## Cricetulus griseus choline-phosphate cytidylyltransferase (I79_000638)

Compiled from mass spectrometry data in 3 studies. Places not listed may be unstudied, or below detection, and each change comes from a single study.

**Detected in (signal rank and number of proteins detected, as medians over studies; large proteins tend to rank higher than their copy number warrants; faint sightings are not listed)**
CHO-K1 cells: no. 1200 of 5000 (2 studies, 1000 to 1400)
CHO-K1GS cells: no. 2100 of 4700 (1 study)

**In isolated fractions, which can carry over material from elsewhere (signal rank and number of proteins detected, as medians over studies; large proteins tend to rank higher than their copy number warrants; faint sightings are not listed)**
CHO cells, subcellular fractions pooled: no. 770 of 4600 (1 study)